## PF3D7_1315100 (Serine/threonine protein kinase PK9), Plasmodium falciparum

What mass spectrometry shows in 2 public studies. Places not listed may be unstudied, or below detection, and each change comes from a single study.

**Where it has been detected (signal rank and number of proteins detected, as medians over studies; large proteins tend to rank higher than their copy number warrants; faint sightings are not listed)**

• stage V gametocytes; no. 1000 of 2300 (1 study)

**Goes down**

• Plasmodium falciparum parasites in cultured human red blood cells, whole cell lysate; GID1 knockout vs wild type: 1.7x (n=5)
• Plasmodium falciparum IGP2 gametocytes in cultured human red blood cells; DPL deletion vs wild type, day 9: 7x (n=4)
• Plasmodium falciparum IGP2 gametocytes in cultured human red blood cells; DPL deletion vs wild type, day 12: 7.1x (n=4)